ATP synthase subunit e, mitochondrial (atp5me) in Xenopus tropicalis

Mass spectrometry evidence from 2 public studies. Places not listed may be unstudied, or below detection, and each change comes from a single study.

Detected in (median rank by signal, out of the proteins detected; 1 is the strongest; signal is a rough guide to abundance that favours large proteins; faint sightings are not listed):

* embryo  no. 460 of 1900 (1 study)
* toe tip  no. 930 of 2300 (1 study)
* back skin  no. 1200 of 2100 (1 study)
* toe tip with claw  no. 1300 of 2100 (1 study)